# Proteins of adult Drosophila melanogaster bodies from control and paraquat-fed flies (1 to 319 of 6708)

Adult wild-type fruit flies were kept for seven days after eclosion either on control food or on food containing 5 mM paraquat. Their heads were then removed and the remaining bodies (thorax and abdomen) were analysed. Paraquat is a herbicide that redox-cycles to generate reactive oxygen species, and exposure to it has been linked epidemiologically to Parkinson's disease. Both diet groups are combined here to describe the body proteome as a whole.

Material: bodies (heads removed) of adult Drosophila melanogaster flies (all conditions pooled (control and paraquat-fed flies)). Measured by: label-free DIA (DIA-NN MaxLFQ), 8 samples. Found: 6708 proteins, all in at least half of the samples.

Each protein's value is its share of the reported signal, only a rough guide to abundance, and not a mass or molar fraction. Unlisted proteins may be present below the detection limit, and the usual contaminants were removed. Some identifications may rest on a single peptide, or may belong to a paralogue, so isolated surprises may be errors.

Rank	Gene	Description	Amount (%)
1	Act88F	Actin, indirect flight muscle	3.4
2	Mhc	Myosin heavy chain, muscle	1.6
3	sesB	ADP,ATP carrier protein	1.6
4	Mlc2	Myosin regulatory light chain 2	1.6
5	ATPsynbeta	ATP synthase subunit beta, mitochondrial	1.5
6	Adh	Alcohol dehydrogenase	1.4
7	SERCA	Calcium-transporting ATPase sarcoplasmic/endoplasmic reticulum type	1.3
8	Gapdh1	Glyceraldehyde-3-phosphate dehydrogenase 1	1.1
9	Scp1	GH15296p	1
10	blw	ATP synthase subunit alpha, mitochondrial	0.92
11	Tm1	Tropomyosin-1, isoforms 33/34	0.92
12	Acp36DE	Accessory gland protein Acp36DE	0.88
13	Cyt-c-p	Cytochrome c-2	0.88
14	Gapdh2	Glyceraldehyde-3-phosphate dehydrogenase 2	0.85
15	Act79B	Actin, larval muscle	0.84
16	Eno	Enolase	0.78
17	up	Troponin T, skeletal muscle	0.75
18	Ald1	Fructose-bisphosphate aldolase	0.72
19	Ebp	Ejaculatory bulb-specific protein 1	0.67
20	Mdh2	Malate dehydrogenase	0.66
21	mAcon1	Aconitate hydratase, mitochondrial	0.64
22	porin	Voltage-dependent anion-selective channel	0.63
23	ATPsyngamma	ATP synthase subunit gamma, mitochondrial	0.6
24	Mlp60A	Muscle LIM protein 1	0.6
25	ATPsynF	Putative ATP synthase subunit f, mitochondrial	0.58
26	Tm2	Tropomyosin-2	0.57
27	RpS27A	Ubiquitin-ribosomal protein eS31 fusion protein	0.56
28	Mpcp1	Phosphate carrier protein, mitochondrial	0.56
29	GstS1	Glutathione S-transferase S1	0.53
30	Argk1	Arginine kinase 1	0.53
31	mt:CoII	Cytochrome c oxidase subunit 2	0.51
32	Mf	Mf5 protein	0.51
33	Cs1	Probable citrate synthase, mitochondrial	0.51
34	COX4	Cytochrome c oxidase subunit 4	0.47
35	ATPsynB	ATP synthase subunit b, mitochondrial	0.45
36	wupA	Troponin I	0.44
37	eEF1alpha1	Elongation factor 1-alpha 1	0.43
38	UQCR-Q	Complex III subunit 8	0.43
39	Gpdh1	Glycerol-3-phosphate dehydrogenase [NAD(+)], cytoplasmic	0.42
40	Idh3a	Probable isocitrate dehydrogenase [NAD] subunit alpha, mitochondrial	0.41
41	Act57B	Actin-57B	0.4
42	ATPsyndelta	ATP synthase, delta subunit, isoform A	0.4
43	ATPsynD	ATP synthase subunit d, mitochondrial	0.39
44	Glyp	Glycogen phosphorylase	0.37
45	roh	Reduction of Rh1, isoform A	0.37
46	UQCR-C1	Mitochondrial-processing peptidase subunit beta	0.36
47	alphaTub84B/alphaTub84D	Tubulin alpha-1 chain	0.36
48	Sfp87B	GEO13347p1	0.36
49	Strn-Mlck	Stretchin-Mlck, isoform U	0.36
50	ATPsynO	ATP synthase subunit O, mitochondrial	0.35
51	muc	Dihydrolipoyllysine-residue acetyltransferase	0.34
52	fln	Flightin	0.34
53	Dmel\CG43788	Uncharacterized protein	0.34
54	UQCR-C2	AT02348p	0.32
55	COX5B	Cytochrome c oxidase subunit 5B, isoform A	0.32
56	His2Av	Histone H2A.v	0.32
57	Actn	Alpha-actinin, sarcomeric	0.32
58	Scsalpha1	Succinate--CoA ligase [ADP/GDP-forming] subunit alpha, mitochondrial	0.31
59	anon-WO0153538.36	Acetyl-CoA deacylase	0.31
60	Pyk	Pyruvate kinase	0.3
61	His2B	Histone H2B	0.3
62	mAcon2	Aconitate hydratase, mitochondrial	0.3
63	alphaTub85E	Tubulin alpha-2 chain	0.3
64	Cyp4g1	Cytochrome P450 4g1	0.29
65	Cyt-c1	Cytochrome c1, isoform A	0.28
66	Dmel\CG17097	AB hydrolase-1 domain-containing protein	0.27
67	RFeSP	Cytochrome b-c1 complex subunit Rieske, mitochondrial	0.26
68	SdhA	Succinate dehydrogenase [ubiquinone] flavoprotein subunit, mitochondrial	0.26
69	Mlp84B	Muscle LIM protein Mlp84B	0.26
70	Pgk	Phosphoglycerate kinase	0.26
71	Acp53C14b	ACP53C14B	0.25
72	Atpalpha	Sodium/potassium-transporting ATPase subunit alpha	0.25
73	Prm	Paramyosin, long form	0.25
74	Idh3g	Isocitrate dehydrogenase (NAD(+)) 3 non-catalytic subunit gamma, isoform A	0.24
75	Act42A	Actin-42A	0.24
76	Fkbp12	Peptidyl-prolyl cis-trans isomerase Fkbp12	0.24
77	Nc73EF	Oxoglutarate dehydrogenase (succinyl-transferring)	0.22
78	Prx5	Peroxiredoxin-5	0.21
79	Pdhb	Pyruvate dehydrogenase E1 component subunit beta, mitochondrial	0.21
80	CG10977	Uncharacterized protein, isoform F	0.21
81	Spn28F	Serpin 28F	0.21
82	COX6B	Cytochrome c oxidase subunit	0.21
83	Pglym78	Phosphoglycerate mutase	0.21
84	alpha-KGDHC	Dihydrolipoyllysine-residue succinyltransferase component of 2-oxoglutarate dehydrogenase complex, mitochondrial	0.2
85	Acp26Aa	Accessory gland-specific peptide 26Aa	0.2
86	Cpr49Ae	Cuticular protein 49Ae	0.2
87	Aldh	Aldehyde dehydrogenase	0.19
88	ScsbetaA	Succinate--CoA ligase	0.19
89	GstD1	Glutathione S-transferase D1	0.19
90	ox	Cytochrome b-c1 complex subunit 9	0.19
91	Gpo1	Glycerol-3-phosphate dehydrogenase	0.19
92	ND-MLRQ	GEO09626p1	0.18
93	Idh3b	Isocitric dehydrogenase subunit beta	0.18
94	His4	Histone H4	0.18
95	levy	Levy, isoform A	0.18
96	Dmel\CG7409	CG7409	0.18
97	awd	Nucleoside diphosphate kinase	0.18
98	betaTub56D	Tubulin beta-1 chain	0.17
99	Fum1	Fumarate hydratase	0.17
100	Tppl	Trehalose 6-phosphate phosphatase	0.17
101	cype	Cyclope, isoform A	0.17
102	ND-51	NADH dehydrogenase [ubiquinone] flavoprotein 1, mitochondrial	0.17
103	Zasp66	Z band alternatively spliced PDZ-motif protein 66, isoform E	0.17
104	Dmel\CG42481	GEO10376p1	0.16
105	Pgi	Glucose-6-phosphate isomerase	0.16
106	Dmel\CG2852	Peptidyl-prolyl cis-trans isomerase	0.16
107	14-3-3epsilon	14-3-3 protein epsilon	0.16
108	Mcad	Medium-chain specific acyl-CoA dehydrogenase, mitochondrial	0.16
109	Pdha	Pyruvate dehydrogenase E1 component subunit alpha	0.16
110	ATPsynE	ATP synthase subunit e, mitochondrial	0.16
111	FASN1	3-oxoacyl-[acyl-carrier-protein] reductase	0.16
112	14-3-3zeta	14-3-3 protein zeta	0.16
113	Spn38F	Serpin 38F, isoform A	0.16
114	ND-24	NADH dehydrogenase (Ubiquinone) 24 kDa subunit, isoform A	0.15
115	Hsc70-4	Heat shock 70 kDa protein cognate 4	0.15
116	Sfp33A3	GEO13384p1	0.15
117	UGP	UTP--glucose-1-phosphate uridylyltransferase	0.15
118	Obp44a	Odorant-binding protein 44a, isoform A	0.15
119	Spn77Bb	Serpin 77Bb	0.15
120	CG17093	GH11711p	0.15
121	apolpp	Apolipophorins	0.15
122	SdhC	Succinate dehydrogenase cytochrome b560 subunit, mitochondrial	0.15
123	E3	Dihydrolipoyl dehydrogenase	0.15
124	Idh	Isocitrate dehydrogenase	0.15
125	PHGPx	Glutathione peroxidase	0.14
126	His3	Histone H3	0.14
127	Ar1	Aldo-keto reductase 1B	0.14
128	Gdh	Glutamate dehydrogenase, mitochondrial	0.14
129	SdhB	Succinate dehydrogenase [ubiquinone] iron-sulfur subunit, mitochondrial	0.14
130	Tpi	Triosephosphate isomerase	0.14
131	Vha26	V-type proton ATPase subunit E	0.14
132	Spn77Bc	GH21475p	0.14
133	EbpIII	Ejaculatory bulb-specific protein 3	0.14
134	Sod1	Superoxide dismutase [Cu-Zn]	0.14
135	Mdh1	Malate dehydrogenase	0.14
136	Mpcp2	Phosphate carrier protein, mitochondrial	0.13
137	Gs2	Glutamine synthetase 2 cytoplasmic	0.13
138	Zasp52	PDZ and LIM domain protein Zasp	0.13
139	Sod2	Superoxide dismutase [Mn], mitochondrial	0.13
140	Hsc70-3	Endoplasmic reticulum chaperone BiP	0.13
141	Rtnl1	Reticulon-like protein	0.13
142	Est-6	Esterase-6	0.13
143	Rack1	Small ribosomal subunit protein RACK1	0.13
144	Tps1	BcDNA.GH08860	0.13
145	cg7461	Very long-chain specific acyl-CoA dehydrogenase, mitochondrial	0.12
146	scu	3-hydroxyacyl-CoA dehydrogenase type-2	0.12
147	UQCR-14	Cytochrome b-c1 complex subunit 7	0.12
148	mt:CoI	Cytochrome c oxidase subunit 1	0.12
149	fabp	Fatty acid binding protein, isoform C	0.12
150	Hsp83	Heat shock protein 83	0.12
151	ND-39	NADH dehydrogenase (Ubiquinone) 39 kDa subunit, isoform A	0.12
152	Tkt	transketolase	0.12
153	Sgp	Fatty acyl-CoA reductase	0.12
154	eEF2	Eukaryotic translation elongation factor 2	0.11
155	Porin2	GH26960p	0.11
156	ND-75	NADH-ubiquinone oxidoreductase 75 kDa subunit, mitochondrial	0.11
157	rush	Pleckstrin homology domain-containing family F member 1 homolog	0.11
158	ND-30	NADH dehydrogenase [ubiquinone] iron-sulfur protein 3, mitochondrial	0.11
159	PCB	Pyruvate carboxylase	0.11
160	Cpr49Ab	Cuticular protein 49Ab	0.11
161	sls	Titin	0.11
162	Prx2	Peroxiredoxin 2	0.11
163	SP	Accessory gland-specific peptide 70A	0.11
164	P5CS	Delta-1-pyrroline-5-carboxylate synthase	0.11
165	Cat	Catalase	0.11
166	CG45076	Uncharacterized protein CG45076	0.11
167	Pfk	ATP-dependent 6-phosphofructokinase	0.11
168	Acp	GH10507p	0.1
169	Sord1	Sorbitol dehydrogenase	0.1
170	RpL4	Large ribosomal subunit protein uL4	0.1
171	ND-19	NADH dehydrogenase [ubiquinone] 1 alpha subcomplex subunit 8	0.1
172	Cyp1	Peptidyl-prolyl cis-trans isomerase	0.1
173	anon-WO0140519.48	10 kDa heat shock protein, mitochondrial	0.1
174	ND-B12	Complex I-B12	0.1
175	Acp62F	Accessory gland protein Acp62F	0.1
176	RpS3A	Small ribosomal subunit protein eS1	0.1
177	RpS20	Small ribosomal subunit protein uS10	0.1
178	scpr-C	Venom allergen-1	0.099
179	CG9480	Uncharacterized protein, isoform B	0.099
180	ND-13B	NADH dehydrogenase (Ubiquinone) 13 kDa B subunit	0.099
181	ND-49	Complex I-49kD	0.098
182	bt	Bent, isoform F	0.098
183	RpS25	Small ribosomal subunit protein eS25	0.098
184	ND-B22	NADH dehydrogenase [ubiquinone] 1 beta subcomplex subunit 9	0.097
185	UK114	RutC family protein UK114	0.097
186	S-Lap2	Cysteinylglycine-S-conjugate dipeptidase	0.097
187	Pgm1	Phosphoglucomutase 1	0.095
188	Vha68-2	V-type proton ATPase catalytic subunit A isoform 2	0.094
189	eEF5	Eukaryotic translation initiation factor 5A	0.094
190	ND-B17	Complex I-B17	0.093
191	tmn	RE20510p	0.093
192	ND-23	NADH dehydrogenase (ubiquinone) 23 kDa subunit	0.092
193	Ank2	Ankyrin 2, isoform U	0.092
194	wal	Electron transfer flavoprotein subunit alpha	0.091
195	regucalcin	Regucalcin, isoform D	0.091
196	tsr	Cofilin/actin-depolymerizing factor homolog	0.091
197	anon-WO0140519.58	Fatty acyl-CoA reductase	0.091
198	Men	Malic enzyme	0.09
199	Phb2	Prohibitin	0.09
200	Mtpalpha	Enoyl-CoA hydratase	0.09
201	ND-13A	NADH dehydrogenase [ubiquinone] iron-sulfur protein 6, mitochondrial	0.09
202	His1	Histone H1	0.09
203	RpS6	Small ribosomal subunit protein eS6	0.089
204	ND-42	NADH dehydrogenase [ubiquinone] 1 alpha subcomplex subunit 10, mitochondrial	0.089
205	ND-B14	Complex I-B14	0.089
206	RpL12	60S ribosomal protein L12	0.089
207	Sfp24Bb	Seminal fluid protein 24Bb	0.087
208	Hsp60A	Heat shock protein 60A	0.087
209	Had1	Beta hydroxy acid dehydrogenase 1, isoform A	0.086
210	betaTub85D	Tubulin beta-2 chain	0.086
211	RpL7A	Large ribosomal subunit protein eL8	0.085
212	Vha55	V-type proton ATPase subunit B	0.084
213	RpL18	Large ribosomal subunit protein eL18	0.084
214	Dmel\CG43147	Uncharacterized protein, isoform B	0.081
215	Fer2LCH	Ferritin	0.08
216	RpL23	Large ribosomal subunit protein uL14	0.08
217	S-Lap4	Cysteinylglycine-S-conjugate dipeptidase	0.079
218	RpL27A	Large ribosomal subunit protein uL15	0.076
219	nrv2	Sodium/potassium-transporting ATPase subunit beta-2	0.076
220	loopin-1	Cysteinylglycine-S-conjugate dipeptidase	0.076
221	ND-B14.7	Complex I-B14.7	0.075
222	Pdi	Protein disulfide-isomerase	0.075
223	Prx2540-2	Peroxiredoxin 2540-2	0.075
224	RpS13	Small ribosomal subunit protein uS15	0.074
225	RpS4	Small ribosomal subunit protein eS4	0.074
226	Phb1	Prohibitin 1	0.074
227	Acp76A	Accessory gland protein Acp76A	0.074
228	Wdfy2	LD41958p	0.074
229	ND-B17.2	NADH dehydrogenase [ubiquinone] 1 alpha subcomplex subunit 12	0.073
230	AnxB9	Annexin B9	0.073
231	ATPsynG	ATP synthase subunit	0.073
232	Dmel\CG3358	Deoxyribonuclease TATDN1	0.073
233	RpS14a/RpS14b	Small ribosomal subunit protein uS11A	0.072
234	Acaa	HL08109p	0.072
235	CCT5	CCT-epsilon	0.072
236	RpL13A	Large ribosomal subunit protein uL13	0.072
237	RpS7	Small ribosomal subunit protein eS7	0.071
238	RpS15Aa	Small ribosomal subunit protein uS8A	0.071
239	Dmel\CG11267	10 kDa heat shock protein, mitochondrial	0.071
240	Obp56g	Odorant-binding protein 56g	0.071
241	nrv3	Nervana 3, isoform E	0.071
242	Got2	Aspartate aminotransferase	0.071
243	Dmel\CG17560	Fatty acyl-CoA reductase	0.07
244	anon-SAGE:Wang-122	Uncharacterized protein, isoform B	0.07
245	glob1	GEO09476p1	0.07
246	P5CDh1	Multifunctional fusion protein	0.07
247	P32	CG6459 protein	0.07
248	lectin-30A	IP20609p	0.07
249	RpS12	Small ribosomal subunit protein eS12	0.069
250	speck	Arylalkylamine N-acetyltransferase 1	0.069
251	ND-ASHI	NADH dehydrogenase [ubiquinone] 1 beta subcomplex subunit 8, mitochondrial	0.069
252	Trxr1	Thioredoxin reductase 1, mitochondrial	0.069
253	l(2)01289	Lethal (2) 01289, isoform F	0.069
254	RpL10Ab	Large ribosomal subunit protein uL1	0.068
255	mt:Cyt-b	Cytochrome b	0.068
256	ND-18	NADH dehydrogenase [ubiquinone] iron-sulfur protein 4, mitochondrial	0.068
257	Cpr	NADPH--cytochrome P450 reductase	0.068
258	Bsg	Basigin, isoform G	0.068
259	RpS3	Small ribosomal subunit protein uS3	0.068
260	RpS2	Small ribosomal subunit protein uS5	0.068
261	ND-B14.5B	NADH dehydrogenase [ubiquinone] 1 subunit C2	0.068
262	ND-PDSW	NADH dehydrogenase [ubiquinone] 1 beta subcomplex subunit 10	0.068
263	TpnC4	FI07231p	0.067
264	ERp60	Protein disulfide-isomerase	0.066
265	CtsK2	RH39096p	0.065
266	Acp65Aa	Adult cuticle protein 65Aa	0.065
267	Dmel\CG17472	GEO08953p1	0.065
268	ND-20	Probable NADH dehydrogenase [ubiquinone] iron-sulfur protein 7, mitochondrial	0.064
269	HspB8	RE23625p	0.063
270	RpL9	Large ribosomal subunit protein uL6	0.063
271	RpL8	Large ribosomal subunit protein uL2	0.063
272	RpS10b	Small ribosomal subunit protein eS10B	0.062
273	Obsc	Protein Obscurin	0.062
274	Glys	Glycogen [starch] synthase	0.061
275	ND-SGDH	Complex I-SGDH	0.061
276	SP191	AT20289p	0.061
277	Prx3	Thioredoxin-dependent peroxide reductase, mitochondrial	0.061
278	lectin-29Ca	Lectin-29Ca	0.061
279	Dmel\CG3609	Trans-1,2-dihydrobenzene-1,2-diol dehydrogenase	0.061
280	Rsph9	Radial spoke head protein 9 homolog	0.06
281	Alat	alanine transaminase	0.06
282	ETFB	Electron transfer flavoprotein subunit beta	0.06
283	Dmel\CG7910	AT07710p	0.06
284	Sap-r	BcDNA.GH08312	0.059
285	Phgdh	GH03305p	0.059
286	RpS9	Small ribosomal subunit protein uS4	0.058
287	AGBE	1,4-alpha-glucan branching enzyme	0.058
288	slgA	Proline dehydrogenase 1, mitochondrial	0.058
289	RpL23A	FI01658p	0.058
290	Paics	Bifunctional phosphoribosylaminoimidazole carboxylase/phosphoribosylaminoimidazole succinocarboxamide synthetase	0.058
291	RpL13	Large ribosomal subunit protein eL13	0.058
292	Obp51a	Odorant binding protein c	0.057
293	RpL10	Large ribosomal subunit protein uL16	0.057
294	anon-69Ag	FI19811p1	0.057
295	RpL27	60S ribosomal protein L27	0.057
296	Mp20	Muscle-specific protein 20	0.057
297	Ar3	BcDNA.GH10614	0.057
298	eIF4A	Eukaryotic initiation factor 4A	0.057
299	GstE12	Glutathione S transferase E12, isoform A	0.057
300	BEST:GH22856	4-alpha-glucanotransferase	0.056
301	S-Lap1	Cysteinylglycine-S-conjugate dipeptidase	0.056
302	Mgstl	Glutathione transferase	0.056
303	Dmel\CG1674	Uncharacterized protein, isoform L	0.056
304	ND-B15	Complex I-B15	0.056
305	Ak1	Adenylate kinase 1	0.055
306	jbug	Jitterbug, isoform N	0.055
307	Echs1	Enoyl-CoA hydratase, short chain 1, isoform A	0.055
308	Calr	Calreticulin	0.055
309	RpL14	Large ribosomal subunit protein eL14	0.054
310	Lsd-1	Lipid storage droplets surface-binding protein 1	0.054
311	RpS16	Small ribosomal subunit protein uS9	0.054
312	Nurf-38	Inorganic pyrophosphatase	0.054
313	Fer1HCH	Ferritin	0.054
314	GH07925p	Short/branched chain specific acyl-CoA dehydrogenase, mitochondrial	0.053
315	Acp53Ea	Accessory gland protein Acp53Ea	0.053
316	Tsf1	Transferrin	0.053
317	Dmel\CG5162	FI01450p	0.053
318	Taldo	Probable transaldolase	0.053
319	RpL32	Large ribosomal subunit protein eL32	0.053

The most abundant proteins are indirect flight muscle components such as flight-muscle actin, myosin heavy chain, myosin light chain 2, troponins and tropomyosins, together with mitochondrial ATP synthase subunits and the ADP/ATP carrier, as expected for a thorax packed with flight muscle. Accessory gland and ejaculatory bulb proteins (Acp36DE, Ebp, Sfp87B) rank high, showing that male reproductive tissue contributes to the bodies.